Proteome of human HEK cells carrying an uninduced His-tagged SPG7 construct [1-413 of 8689]

Human embryonic kidney (HEK) cells carrying a doxycycline-inducible, His-tagged wild-type SPG7 were kept uninduced (DMSO) and lysed whole for label-free proteomics. SPG7 (paraplegin) pairs with AFG3L2 to form the heteromeric m-AAA protease of the mitochondrial inner membrane, and loss of SPG7 causes a form of hereditary spastic paraplegia.

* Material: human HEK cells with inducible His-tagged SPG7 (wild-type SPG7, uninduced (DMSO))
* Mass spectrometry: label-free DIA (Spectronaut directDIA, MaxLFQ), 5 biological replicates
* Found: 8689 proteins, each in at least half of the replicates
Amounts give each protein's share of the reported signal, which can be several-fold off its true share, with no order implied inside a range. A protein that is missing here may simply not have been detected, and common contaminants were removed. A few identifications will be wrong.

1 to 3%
* GAPDH
* H1-4
* H4C1
* HNRNPA2B1
* HSP90AA1
* HSPA1A/HSPA1B

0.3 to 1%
* ACTB
* ALDOA
* ATP5F1A
* ATP5F1B
* CKB
* DDX5
* EEF1G
* EEF2
* EIF4A1
* ENO1
* HNRNPA1
* HNRNPC
* HNRNPM
* HNRNPU
* HSP90AB1
* HSP90B1
* HSPA8
* HSPA9
* HSPD1
* LDHA
* LDHB
* MDH1
* NME2P1
* PARP1
* PDIA3
* PGAM1
* PGK1
* PKM
* RACK1
* RAN
* RPL13
* RPL6
* RPS14
* RPS3
* RPS6
* TPI1
* TUBB4B
* VIM

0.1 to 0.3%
* ACLY
* ACTN4
* AHSA1
* ANXA2
* ANXA5
* APRT
* ARF5
* ATP1A1
* ATP5PO
* BCAP31
* CACYBP
* CALR
* CAND1
* CANX
* CAP1
* CCT2
* CCT3
* CCT4
* CCT5
* CCT7
* CCT8
* CFL1
* CLTC
* COX4I1
* CYB5R3
* DDX17
* DDX39A
* DDX3X
* DHX9
* EEF1A1
* EEF1D
* EIF3CL/EIF3C
* ELAVL1
* EPRS1
* ETF1
* FASN
* FKBP4
* FLNA
* FUS
* GART
* GSTO1
* HMGB1
* HNRNPA3
* HNRNPD
* HNRNPK
* HNRNPL
* HNRNPR
* HSD17B10
* HSP90AB4P
* HSPA4
* HSPA5
* ILF3
* KCTD12
* KRT8
* LMNB1
* MACROH2A1
* MATR3
* MDH2
* MTHFD1
* MYH10
* MYH9
* MYL12B/MYL12A
* NASP
* NCL
* NME1
* NUDC
* P4HB
* PA2G4
* PABPC1
* PCBP2
* PDAP1
* PDIA6
* PFN1
* PGD
* PHB1
* PHB2
* PHGDH
* PPIA
* PPIB
* PRDX3
* PRDX6
* PTGES3
* RBMX
* RDX
* RPL13A
* RPL14
* RPL18
* RPL22
* RPL23A
* RPL26
* RPL29
* RPL35
* RPL4
* RPL7A
* RPLP0
* RPN1
* RPS13
* RPS15A
* RPS16
* RPS18
* RPS2
* RPS25
* RPS27A
* RPS28
* RPS8
* RSL1D1
* RUVBL1
* RUVBL2
* SERBP1
* SF3B3
* SFPQ
* SHMT2
* SLC25A3
* SLC25A5
* SNRPD2
* SRSF3
* SRSF7
* SSB
* ST13
* STIP1
* STMN1
* SUB1
* SYNCRIP
* TAGLN2
* TALDO1
* TMPO
* TRIM28
* TUBA1B
* TUFM
* U2AF2
* UBA1
* UCHL1
* VCP
* VDAC1
* XRCC5
* XRCC6
* YARS1
* YWHAB
* YWHAE
* YWHAZ

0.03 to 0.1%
* AARS1
* ABCE1
* ACAA2
* ACADM
* ACO2
* ACOT7
* ACTR2
* ADSS2
* AHCY
* AIFM1
* AK2
* ALDH7A1
* ANXA6
* API5
* ARCN1
* ARHGDIA
* ARPC4
* ASNS
* ATAD3B
* ATIC
* ATP1B3
* ATP2A2
* ATP5MG
* ATP5PB
* BAG2
* BASP1
* BUB3
* CALU
* CBX5
* COPA
* COPB1
* CS
* CSE1L
* CTPS1
* DARS1
* DDOST
* DDX1
* DDX21
* DDX46
* DHX15
* DNAJA1
* DYNC1H1
* EBNA1BP2
* EFTUD2
* EIF2S1
* EIF2S2
* EIF3A
* EIF3B
* EIF3E
* EIF3H
* EIF4A3
* EIF4B
* EIF4G1
* EIF4H
* ETFB
* EWSR1
* FBL
* FKBP3
* FUBP1
* G3BP1
* GANAB
* GDI1
* GDI2
* GLRX3
* GMPS
* GOT2
* GPI
* GSPT1
* H3-7
* HADHA
* HARS1
* HDAC2
* HM13
* HMGB2
* HMGCS1
* HNRNPAB
* HSD17B12
* HSD17B4
* HSPE1
* HSPH1
* HYOU1
* IARS1
* IGF2BP1
* IMPDH2
* IPO7
* IRS4
* ISOC1
* KHSRP
* KIF5B
* KPNB1
* KRT18
* KRT19
* LARS1
* LMNA
* LRPPRC
* LRRC47
* LTA4H
* LUC7L2
* MAP4
* MARCKSL1
* MARS1
* MAT2A
* MCM2
* MCM4
* MCM5
* MCM6
* MCM7
* MGST2
* MIF
* MKI67
* MYBBP1A
* NACA
* NAP1L1
* NAP1L4
* NARS1
* NDUFS3
* NOLC1
* NONO
* NOP56
* NOP58
* NUP93
* OAT
* OLA1
* PABPC4
* PCNA
* PDCD5
* PDHA1
* PDIA4
* PFKP
* PFN2
* PGAM5
* PIN4
* PLD3
* PLS3
* PNP
* PPA1
* PPP1CC
* PPP2CB/PPP2CA
* PPP2R1A
* PRDX1
* PRDX4
* PRKCSH
* PRKDC
* PRMT1
* PSMA1
* PSMA5
* PSMA6
* PSMB5
* PSMC2
* PSMC5
* PSMD1
* PSMD2
* PSMD7
* PSME1
* PUF60
* RAB11A
* RAB5A
* RAB5C
* RAB7A
* RANBP1
* RANGAP1
* RAP1B
* RARS1
* RBBP7
* RCC1
* RCC2
* RPL10A
* RPL17
* RPL24
* RPL27A
* RPL28
* RPL5
* RPL7
* RPL9
* RPLP2
* RPS12
* RPS17
* RPS20
* RPS23
* RPS27
* RPS3A
* RPS4X
* RPSA
* RRM1
* RTCB
* RTN4
* SAE1
* SAR1A
* SARNP
* SEC22B
* SEC61B
* SERPINH1
* SF3A1
* SF3B1
* SF3B2
* SFXN1
* SLC1A5
* SND1
* SNRNP200
* SNRPA1
* SNRPGP15/SNRPG
* SPTAN1
* SRM
* SRRM2
* SRSF1
* SSRP1
* STRAP
* STUB1
* SUMO2
* SUPT16H
* TARS1
* TBCA
* TBCB
* TCOF1
* TCP1
* THRAP3
* TIMM50
* TKT
* TOMM40
* TOP2A
* TPM4
* UBA2
* UBE2M
* USP14
* VAPA
* VCL
* VDAC2
* VDAC3
* VPS26A

The top of the list is made up of histones, cytosolic chaperones, hnRNPs, glycolytic enzymes and ribosomal proteins, as is typical of whole cultured cells. Mitochondrial ATP synthase alpha and beta subunits and matrix chaperones HSPD1 and HSPA9 are the most abundant mitochondrial proteins.